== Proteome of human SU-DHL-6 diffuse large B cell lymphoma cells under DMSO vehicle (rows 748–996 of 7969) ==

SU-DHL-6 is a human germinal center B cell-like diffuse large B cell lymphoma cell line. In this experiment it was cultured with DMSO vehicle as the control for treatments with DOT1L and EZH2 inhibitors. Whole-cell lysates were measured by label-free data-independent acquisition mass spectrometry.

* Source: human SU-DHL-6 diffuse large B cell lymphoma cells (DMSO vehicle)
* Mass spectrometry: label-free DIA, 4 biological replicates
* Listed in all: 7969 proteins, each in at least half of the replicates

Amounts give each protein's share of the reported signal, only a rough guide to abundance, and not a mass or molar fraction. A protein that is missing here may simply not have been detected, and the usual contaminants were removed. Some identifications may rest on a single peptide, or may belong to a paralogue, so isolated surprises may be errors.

* SLC22A8, Organic anion transporter 3 | 210 ppm
* GRB2, Growth factor receptor-bound protein 2 | 210 ppm
* CAD, Multifunctional protein CAD | 210 ppm
* IFI30, Gamma-interferon-inducible lysosomal thiol reductase | 210 ppm
* DPP3, Dipeptidyl peptidase 3 | 210 ppm
* CSE1L, Exportin-2 | 210 ppm
* EDF1, Endothelial differentiation-related factor 1 | 200 ppm
* SAE1, SUMO-activating enzyme subunit 1 | 200 ppm
* PSMD13, 26S proteasome non-ATPase regulatory subunit 13 | 200 ppm
* SRP9, Signal recognition particle 9 kDa protein | 200 ppm
* TPP2, Tripeptidyl-peptidase 2 | 200 ppm
* GLUD1, Glutamate dehydrogenase 1, mitochondrial | 200 ppm
* LYAR, Cell growth-regulating nucleolar protein | 200 ppm
* SAR1A/SAR1B, Small COPII coat GTPase SAR1A | 200 ppm
* C8orf33, UPF0488 protein C8orf33 | 200 ppm
* HPRT1, Hypoxanthine-guanine phosphoribosyltransferase | 200 ppm
* CAPN1, Calpain-1 catalytic subunit | 200 ppm
* PTPN6, Tyrosine-protein phosphatase non-receptor type 6 | 200 ppm
* DDB1, DNA damage-binding protein 1 | 200 ppm
* DDX6, Probable ATP-dependent RNA helicase DDX6 | 200 ppm
* ATP5PO, ATP synthase peripheral stalk subunit OSCP, mitochondrial | 200 ppm
* AHCYL1/AHCYL2, S-adenosylhomocysteine hydrolase-like protein 1 | 200 ppm
* TXNL1, Thioredoxin-like protein 1 | 200 ppm
* MYH10, Myosin-10 | 200 ppm
* SNU13, NHP2-like protein 1 | 200 ppm
* PAK2, Serine/threonine-protein kinase PAK 2 | 200 ppm
* SMAP, Small acidic protein | 200 ppm
* HNRNPDL, Heterogeneous nuclear ribonucleoprotein D-like | 200 ppm
* SNRPB2, U2 small nuclear ribonucleoprotein B'' | 200 ppm
* ECHS1, Enoyl-CoA hydratase, mitochondrial | 200 ppm
* NUP153, Nuclear pore complex protein Nup153 | 200 ppm
* FDXR, NADPH:adrenodoxin oxidoreductase, mitochondrial | 200 ppm
* MKI67, Proliferation marker protein Ki-67 | 200 ppm
* TSPAN3, Tetraspanin-3 | 200 ppm
* SEPTIN8/SEPTIN6/SEPTIN11, Septin-8 | 200 ppm
* PPM1G, Protein phosphatase 1G | 200 ppm
* RRM2, Ribonucleoside-diphosphate reductase subunit M2 | 200 ppm
* RCC1, Regulator of chromosome condensation | 200 ppm
* MYDGF, Myeloid-derived growth factor | 200 ppm
* FASN, Fatty acid synthase | 200 ppm
* LTA4H, Leukotriene A-4 hydrolase | 200 ppm
* PCNP, PEST proteolytic signal-containing nuclear protein | 190 ppm
* CTDP1, RNA polymerase II subunit A C-terminal domain phosphatase | 190 ppm
* NSG1, Neuronal vesicle trafficking-associated protein 1 | 190 ppm
* PSMB10, Proteasome subunit beta type-10 | 190 ppm
* ATP5F1E/ATP5F1EP2, ATP synthase F(1) complex subunit epsilon, mitochondrial | 190 ppm
* CHTOP, Chromatin target of PRMT1 protein | 190 ppm
* NUP98, Nuclear pore complex protein Nup98-Nup96 | 190 ppm
* VPS35, Vacuolar protein sorting-associated protein 35 | 190 ppm
* NANS, N-acetylneuraminate-9-phosphate synthase | 190 ppm
* PPP6C, Serine/threonine-protein phosphatase 6 catalytic subunit | 190 ppm
* NFKB1, Nuclear factor NF-kappa-B p105 subunit | 190 ppm
* CIAPIN1, Anamorsin | 190 ppm
* RPL38, Large ribosomal subunit protein eL38 | 190 ppm
* PHF5A, PHD finger-like domain-containing protein 5A | 190 ppm
* NAT10, RNA cytidine acetyltransferase | 190 ppm
* CHORDC1, Cysteine and histidine-rich domain-containing protein 1 | 190 ppm
* DNMT1, DNA (cytosine-5)-methyltransferase 1 | 190 ppm
* BTF3, Transcription factor BTF3 | 190 ppm
* RNPS1, RNA-binding protein with serine-rich domain 1 | 190 ppm
* CSNK2B, Casein kinase II subunit beta | 190 ppm
* NSFL1C, NSFL1 cofactor p47 | 190 ppm
* API5, Apoptosis inhibitor 5 | 190 ppm
* NAA15/NAA16, N-alpha-acetyltransferase 15, NatA auxiliary subunit | 190 ppm
* SSB, Lupus La protein | 190 ppm
* AFG2A/PSMC5, ATPase family gene 2 protein homolog A | 190 ppm
* GARS1, Glycine--tRNA ligase | 190 ppm
* DNAJB1, DnaJ homolog subfamily B member 1 | 190 ppm
* SPTLC1, Serine palmitoyltransferase 1 | 190 ppm
* SOD2, Superoxide dismutase [Mn], mitochondrial | 190 ppm
* IARS1, Isoleucine--tRNA ligase, cytoplasmic | 190 ppm
* RPN2, Dolichyl-diphosphooligosaccharide--protein glycosyltransferase subunit 2 | 190 ppm
* LMAN1, Protein ERGIC-53 | 190 ppm
* EIF4E, Eukaryotic translation initiation factor 4E | 190 ppm
* SMARCA5, SWI/SNF-related matrix-associated actin-dependent regulator of chromatin subfamily A member 5 | 190 ppm
* FLNB/FLNA/FLNC, Filamin-B | 190 ppm
* EIF3J, Eukaryotic translation initiation factor 3 subunit J | 180 ppm
* TRAPPC13, Trafficking protein particle complex subunit 13 | 180 ppm
* CDK1, Cyclin-dependent kinase 1 | 180 ppm
* RPS12, Small ribosomal subunit protein eS12 | 180 ppm
* NIT1, Deaminated glutathione amidase | 180 ppm
* FARSB, Phenylalanine--tRNA ligase beta subunit | 180 ppm
* NCBP1, Nuclear cap-binding protein subunit 1 | 180 ppm
* TOMM40, Mitochondrial import receptor subunit TOM40 homolog | 180 ppm
* UBE2V2/UBE2V1, Ubiquitin-conjugating enzyme E2 variant 2 | 180 ppm
* SNRPA1, U2 small nuclear ribonucleoprotein A' | 180 ppm
* TTC1, Tetratricopeptide repeat protein 1 | 180 ppm
* CAND1, Cullin-associated NEDD8-dissociated protein 1 | 180 ppm
* EBF1, Transcription factor COE1 | 180 ppm
* DAZAP1, DAZ-associated protein 1 | 180 ppm
* SEC61B, Protein transport protein Sec61 subunit beta | 180 ppm
* DLAT, Dihydrolipoyllysine-residue acetyltransferase component of pyruvate dehydrogenase complex, mitochondrial | 180 ppm
* SF3B1, Splicing factor 3B subunit 1 | 180 ppm
* ATP2A2, Sarcoplasmic/endoplasmic reticulum calcium ATPase 2 | 180 ppm
* CTBP2/CTBP1, C-terminal-binding protein 2 | 180 ppm
* AK4, Adenylate kinase 4, mitochondrial | 180 ppm
* GRK2, Beta-adrenergic receptor kinase 1 | 180 ppm
* PCMT1, Protein-L-isoaspartate(D-aspartate) O-methyltransferase | 180 ppm
* ATXN2L/ATXN2, Ataxin-2-like protein | 180 ppm
* HAT1, Histone acetyltransferase type B catalytic subunit | 180 ppm
* TRA2A, Transformer-2 protein homolog alpha | 180 ppm
* RBM4/RBM4B, RNA-binding protein 4 | 180 ppm
* POLD1, DNA polymerase delta catalytic subunit | 180 ppm
* HMGB3, High mobility group protein B3 | 180 ppm
* PDHA1/PDHA2, Pyruvate dehydrogenase E1 component subunit alpha, somatic form, mitochondrial | 180 ppm
* PSMD1, 26S proteasome non-ATPase regulatory subunit 1 | 180 ppm
* SF3B4, Splicing factor 3B subunit 4 | 180 ppm
* ABHD14B, Putative protein-lysine deacylase ABHD14B | 180 ppm
* MAGOH/MAGOHB, Protein mago nashi homolog | 180 ppm
* MOB1B/MOB1A, MOB kinase activator 1B | 180 ppm
* VARS1, Valine--tRNA ligase | 170 ppm
* VPS29, Vacuolar protein sorting-associated protein 29 | 170 ppm
* NPEPPS, Puromycin-sensitive aminopeptidase | 170 ppm
* EIF3K, Eukaryotic translation initiation factor 3 subunit K | 170 ppm
* NUP93, Nuclear pore complex protein Nup93 | 170 ppm
* RAC1, Ras-related C3 botulinum toxin substrate 1 | 170 ppm
* HSD17B4, Peroxisomal multifunctional enzyme type 2 | 170 ppm
* MAP1LC3B2/MAP1LC3B, Microtubule-associated protein 1 light chain 3 beta 2 | 170 ppm
* RCOR3, REST corepressor 3 | 170 ppm
* ADAR, Double-stranded RNA-specific adenosine deaminase | 170 ppm
* DBNL, Drebrin-like protein | 170 ppm
* OTUB1, Ubiquitin thioesterase OTUB1 | 170 ppm
* UBL4A, Ubiquitin-like protein 4A | 170 ppm
* SRRM2, Serine/arginine repetitive matrix protein 2 | 170 ppm
* CYCS, Cytochrome c | 170 ppm
* COPG1, Coatomer subunit gamma-1 | 170 ppm
* YY1/ZFP42, Transcriptional repressor protein YY1 | 170 ppm
* AP3S1, AP-3 complex subunit sigma-1 | 170 ppm
* GLRX3, Glutaredoxin-3 | 170 ppm
* P3H1/P3H2, Prolyl 3-hydroxylase 1 | 170 ppm
* BCAP31, B-cell receptor-associated protein 31 | 170 ppm
* IDH1, Isocitrate dehydrogenase [NADP] cytoplasmic | 170 ppm
* CAT, Catalase | 170 ppm
* SNRPD2, Small nuclear ribonucleoprotein Sm D2 | 170 ppm
* MANF, Mesencephalic astrocyte-derived neurotrophic factor | 170 ppm
* COPA, Coatomer subunit alpha | 170 ppm
* ACO1, Cytoplasmic aconitate hydratase | 170 ppm
* PFDN2, Prefoldin subunit 2 | 170 ppm
* HSPH1, Heat shock protein 105 kDa | 170 ppm
* TPD52L2, Tumor protein D54 | 170 ppm
* TBCA, Tubulin-specific chaperone A | 170 ppm
* SRRM1, Serine/arginine repetitive matrix protein 1 | 170 ppm
* PSMD6, 26S proteasome non-ATPase regulatory subunit 6 | 170 ppm
* RBM39, RNA-binding protein 39 | 170 ppm
* SDHA, Succinate dehydrogenase [ubiquinone] flavoprotein subunit, mitochondrial | 170 ppm
* SAFB, Scaffold attachment factor B1 | 170 ppm
* GYG1, Glycogenin-1 | 170 ppm
* ARHGAP1, Rho GTPase-activating protein 1 | 170 ppm
* ADH5, Alcohol dehydrogenase class-3 | 170 ppm
* LSM14A, Protein LSM14 homolog A | 170 ppm
* LAP3, Cytosol aminopeptidase | 170 ppm
* MBNL1/MBNL3, Muscleblind-like protein 1 | 170 ppm
* MARS1, Methionine--tRNA ligase, cytoplasmic | 170 ppm
* BLMH, Bleomycin hydrolase | 170 ppm
* EIF5B, Eukaryotic translation initiation factor 5B | 170 ppm
* FXR1, RNA-binding protein FXR1 | 170 ppm
* SEPTIN2, Septin-2 | 170 ppm
* ACAA2, 3-ketoacyl-CoA thiolase, mitochondrial | 170 ppm
* RBM3, RNA-binding protein 3 | 170 ppm
* SCO1, Protein SCO1 homolog, mitochondrial | 170 ppm
* RALB, Ras-related protein Ral-B | 170 ppm
* UQCRFS1/UQCRFS1P1, Cytochrome b-c1 complex subunit Rieske, mitochondrial | 170 ppm
* FLNA, Filamin-A | 160 ppm
* ATP5F1C, ATP synthase F(1) complex subunit gamma, mitochondrial | 160 ppm
* WBP11, WW domain-binding protein 11 | 160 ppm
* CCDC47, PAT complex subunit CCDC47 | 160 ppm
* CHCHD2/CHCHD2P9, Coiled-coil-helix-coiled-coil-helix domain-containing protein 2 | 160 ppm
* EIF3A, Eukaryotic translation initiation factor 3 subunit A | 160 ppm
* RARS1, Arginine--tRNA ligase, cytoplasmic | 160 ppm
* CELF1, CUGBP Elav-like family member 1 | 160 ppm
* HYPK, Huntingtin-interacting protein K | 160 ppm
* MCAM, Cell surface glycoprotein MUC18 | 160 ppm
* OXCT1, Succinyl-CoA:3-ketoacid coenzyme A transferase 1, mitochondrial | 160 ppm
* XAB2, Pre-mRNA-splicing factor SYF1 | 160 ppm
* ZC3H15, Zinc finger CCCH domain-containing protein 15 | 160 ppm
* SNRPF, Small nuclear ribonucleoprotein F | 160 ppm
* JPT1, Jupiter microtubule associated homolog 1 | 160 ppm
* RNPEP, Aminopeptidase B | 160 ppm
* SNX12, Sorting nexin-12 | 160 ppm
* DLST, Dihydrolipoyllysine-residue succinyltransferase component of 2-oxoglutarate dehydrogenase complex, mitochondrial | 160 ppm
* NUDT5, ADP-sugar pyrophosphatase | 160 ppm
* SELENOH, Selenoprotein H | 160 ppm
* PDAP1, 28 kDa heat- and acid-stable phosphoprotein | 160 ppm
* MTCH2, Mitochondrial carrier homolog 2 | 160 ppm
* GAR1, H/ACA ribonucleoprotein complex subunit 1 | 160 ppm
* GSR, Glutathione reductase, mitochondrial | 160 ppm
* DDX46, Probable ATP-dependent RNA helicase DDX46 | 160 ppm
* ESD, S-formylglutathione hydrolase | 160 ppm
* ACOT7, Cytosolic acyl coenzyme A thioester hydrolase | 160 ppm
* MAD2L1, Mitotic spindle assembly checkpoint protein MAD2A | 160 ppm
* MTDH, Protein LYRIC | 160 ppm
* ADI1, Acireductone dioxygenase | 160 ppm
* DDX24, ATP-dependent RNA helicase DDX24 | 160 ppm
* MAPK1, Mitogen-activated protein kinase 1 | 160 ppm
* PES1, Pescadillo homolog | 160 ppm
* MYCBP2, E3 ubiquitin-protein ligase MYCBP2 | 160 ppm
* TIAL1/TIA1, Nucleolysin TIAR | 160 ppm
* ME2, NAD-dependent malic enzyme, mitochondrial | 160 ppm
* CRYZ, Quinone oxidoreductase | 160 ppm
* CTR9, RNA polymerase-associated protein CTR9 homolog | 160 ppm
* PPP1R18, Phostensin | 160 ppm
* PRRC2C, Protein PRRC2C | 150 ppm
* ITM2B, Integral membrane protein 2B | 150 ppm
* ZNF207, BUB3-interacting and GLEBS motif-containing protein ZNF207 | 150 ppm
* QARS1, Glutamine--tRNA ligase | 150 ppm
* GCN1, Stalled ribosome sensor GCN1 | 150 ppm
* DOCK2, Dedicator of cytokinesis protein 2 | 150 ppm
* GM2A, Ganglioside GM2 activator | 150 ppm
* CMPK1, UMP-CMP kinase | 150 ppm
* CHD1L, Chromodomain-helicase-DNA-binding protein 1-like | 150 ppm
* SLC25A11, Mitochondrial 2-oxoglutarate/malate carrier protein | 150 ppm
* ATP5PB, ATP synthase peripheral stalk subunit b, mitochondrial | 150 ppm
* JAGN1, Protein jagunal homolog 1 | 150 ppm
* NOP2, 28S rRNA (cytosine(4447)-C(5))-methyltransferase | 150 ppm
* GRSF1, G-rich sequence factor 1 | 150 ppm
* GALK1, Galactokinase | 150 ppm
* XRN2, 5'-3' exoribonuclease 2 | 150 ppm
* PRMT5, Protein arginine N-methyltransferase 5 | 150 ppm
* RRM1, Ribonucleoside-diphosphate reductase large subunit | 150 ppm
* PPP4R3A/PPP4R3B, Serine/threonine-protein phosphatase 4 regulatory subunit 3A | 150 ppm
* PGM2, Phosphopentomutase | 150 ppm
* PSMD4, 26S proteasome non-ATPase regulatory subunit 4 | 150 ppm
* SYK/ZAP70/ANKK1, Tyrosine-protein kinase SYK | 150 ppm
* HNRNPUL2, Heterogeneous nuclear ribonucleoprotein U-like protein 2 | 150 ppm
* AIMP2, Aminoacyl tRNA synthase complex-interacting multifunctional protein 2 | 150 ppm
* ARL6IP5, PRA1 family protein 3 | 150 ppm
* ELOC, Elongin-C | 150 ppm
* GFPT1, Glutamine--fructose-6-phosphate aminotransferase [isomerizing] 1 | 150 ppm
* RPS6KA1, Ribosomal protein S6 kinase alpha-1 | 150 ppm
* TRAP1, Heat shock protein 75 kDa, mitochondrial | 150 ppm
* TIMM44, Mitochondrial import inner membrane translocase subunit TIM44 | 150 ppm
* OLA1, Obg-like ATPase 1 | 150 ppm
* RTN4, Reticulon-4 | 150 ppm
* FARSA, Phenylalanine--tRNA ligase alpha subunit | 150 ppm
* SRP72, Signal recognition particle subunit SRP72 | 150 ppm
* ATP5F1D, ATP synthase F(1) complex subunit delta, mitochondrial | 150 ppm
* SMC2, Structural maintenance of chromosomes protein 2 | 150 ppm
* HNRNPH2, Heterogeneous nuclear ribonucleoprotein H2 | 150 ppm
* UBE2M, NEDD8-conjugating enzyme Ubc12 | 150 ppm
* MFAP3/MFAP3L, Microfibril-associated glycoprotein 3 | 150 ppm
* PDCD10, Programmed cell death protein 10 | 150 ppm
* CYFIP2, Cytoplasmic FMR1-interacting protein 2 | 150 ppm
* PAFAH1B1, Platelet-activating factor acetylhydrolase IB subunit beta | 150 ppm
* PFAS, Phosphoribosylformylglycinamidine synthase | 150 ppm
* RECQL, ATP-dependent DNA helicase Q1 | 150 ppm
* THUMPD1, THUMP domain-containing protein 1 | 150 ppm
* ATP6V1E1, V-type proton ATPase subunit E 1 | 150 ppm
* LBR, Delta(14)-sterol reductase LBR | 150 ppm
* MRPL11, Large ribosomal subunit protein uL11m | 150 ppm